# Proteins of human blood plasma identified by nanoflow LC-MS/MS

Human blood plasma was digested in solution and analysed by data-dependent nanoflow LC-MS/MS. The study was methodological, testing how chromatographic gradient length and MS acquisition rate affect how many proteins are identified. Plasma was not depleted of its most abundant proteins, so a few high-abundance carriers, immunoglobulins and acute-phase proteins dominate the signal and limit how deep the list goes.

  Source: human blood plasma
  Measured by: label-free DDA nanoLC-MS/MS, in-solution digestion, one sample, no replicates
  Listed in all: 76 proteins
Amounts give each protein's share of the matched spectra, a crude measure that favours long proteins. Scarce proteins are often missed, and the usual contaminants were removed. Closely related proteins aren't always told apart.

ALB (Albumin) [P02768]: 37%; A2M (Alpha-2-macroglobulin) [P01023]: 7.5%; TF (Serotransferrin) [P02787]: 6.1%; C3 (Complement C3) [P01024]: 5.5%; P0DOX5 (Immunoglobulin gamma-1 heavy chain): 3.7%; FGB (Fibrinogen beta chain) [P02675]: 2.9%; APOB (Apolipoprotein B-100) [P04114]: 2.6%; IGKC (Immunoglobulin kappa constant) [P01834]: 2.5%; APOA1 (Apolipoprotein A-I) [P02647]: 2.3%; SERPINA1 (Alpha-1-antitrypsin) [P01009]: 2.3%; HP (Haptoglobin) [P00738]: 2%; IGHA1 (Immunoglobulin heavy constant alpha 1) [P01876]: 1.9%; C4B (Complement C4-B) [P0C0L5]: 1.6%.
IGHM (Immunoglobulin heavy constant mu) [P01871]: 1.5%; CP (Ceruloplasmin) [P00450]: 1.4%; FGG (Fibrinogen gamma chain) [P02679]: 1.3%; HPX (Hemopexin) [P02790]: 1.3%; P0DOX8 (Immunoglobulin lambda-1 light chain): 1.2%; FGA (Fibrinogen alpha chain) [P02671]: 1.2%; IGHG2 (Immunoglobulin heavy constant gamma 2) [P01859]: 0.99%; GC (Vitamin D-binding protein) [P02774]: 0.75%; TTR (Transthyretin) [P02766]: 0.68%; VTN (Vitronectin) [P04004]: 0.66%; SERPINC1 (Antithrombin-III) [P01008]: 0.58%; SERPINA3 (Alpha-1-antichymotrypsin) [P01011]: 0.57%; ORM1 (Alpha-1-acid glycoprotein 1) [P02763]: 0.56%.
APOH (Beta-2-glycoprotein 1) [P02749]: 0.53%; ITIH4 (Inter-alpha-trypsin inhibitor heavy chain H4) [Q14624]: 0.46%; ITIH2 (Inter-alpha-trypsin inhibitor heavy chain H2) [P19823]: 0.45%; AHSG (Alpha-2-HS-glycoprotein) [P02765]: 0.39%; HRG (Histidine-rich glycoprotein) [P04196]: 0.37%; F2 (Prothrombin) [P00734]: 0.36%; A1BG (Alpha-1B-glycoprotein) [P04217]: 0.35%; HBB (Hemoglobin subunit beta) [P68871]: 0.35%; AZGP1 (Zinc-alpha-2-glycoprotein) [P25311]: 0.29%; FN1 (Fibronectin) [P02751]: 0.28%; SERPINF2 (Alpha-2-antiplasmin) [P08697]: 0.26%; CFH (Complement factor H) [P08603]: 0.26%; AGT (Angiotensinogen) [P01019]: 0.24%.
KNG1 (Kininogen-1) [P01042]: 0.23%; CFB (Complement factor B) [P00751]: 0.22%; PLG (Plasminogen) [P00747]: 0.21%; SERPING1 (Plasma protease C1 inhibitor) [P05155]: 0.2%; HBA1 (Hemoglobin subunit alpha) [P69905]: 0.2%; C4BPA (C4b-binding protein alpha chain) [P04003]: 0.18%; IGKV2D-26 (Immunoglobulin kappa variable 2D-26) [A0A0A0MRZ7]: 0.18%; PGLYRP2 (N-acetylmuramoyl-L-alanine amidase) [Q96PD5]: 0.17%; APCS (Serum amyloid P-component) [P02743]: 0.16%; IGKV3D-20 (Immunoglobulin kappa variable 3D-20) [A0A0C4DH25]: 0.16%; P0DOX2 (Immunoglobulin alpha-2 heavy chain): 0.16%; IGHG3 (Immunoglobulin heavy constant gamma 3) [P01860]: 0.16%; AMBP (Protein AMBP) [P02760]: 0.16%.
CLU (Clusterin) [P10909]: 0.16%; ITIH1 (Inter-alpha-trypsin inhibitor heavy chain H1) [P19827]: 0.15%; ORM2 (Alpha-1-acid glycoprotein 2) [P19652]: 0.14%; C6 (Complement component C6) [P13671]: 0.12%; IGHV4-30-4 (Immunoglobulin heavy variable 4-30-4) [P0DP06]: 0.12%; CD5L (CD5 antigen-like) [O43866]: 0.12%; IGHV3-23 (Immunoglobulin heavy variable 3-23) [P01764]: 0.11%; P0DOX7 (Immunoglobulin kappa light chain): 0.1%; PON1 (Serum paraoxonase/arylesterase 1) [P27169]: 0.1%; LRG1 (Leucine-rich alpha-2-glycoprotein) [P02750]: 0.1%; C9 (Complement component C9) [P02748]: 0.082%; SERPIND1 (Heparin cofactor 2) [P05546]: 0.073%; APOA4 (Apolipoprotein A-IV) [P06727]: 0.073%.
P0DOX3 (Immunoglobulin delta heavy chain): 0.064%; IGHV5-51 (Immunoglobulin heavy variable 5-51) [A0A0C4DH38]: 0.064%; APOE (Apolipoprotein E) [P02649]: 0.055%; AFM (Afamin) [P43652]: 0.055%; IGKV3-7 (Probable non-functional immunoglobulin kappa variable 3-7) [A0A075B6H7]: 0.055%; IGHV3-7 (Immunoglobulin heavy variable 3-7) [P01780]: 0.046%; RBP4 (Retinol-binding protein 4) [P02753]: 0.046%; GSN (Gelsolin) [P06396]: 0.036%; C8A (Complement component C8 alpha chain) [P07357]: 0.036%; C5 (Complement C5) [P01031]: 0.027%; SERPINA4 (Kallistatin) [P29622]: 0.027%.

Albumin leads the list, followed by alpha-2-macroglobulin, transferrin, complement C3 and immunoglobulin chains, as expected for plasma that has not been depleted. All three fibrinogen chains are present, consistent with plasma rather than serum. Haemoglobin chains appear at low levels, which may reflect slight red cell lysis during collection. Values are shares of identified spectra, not absolute protein amounts, so large proteins are over-represented relative to their molar abundance.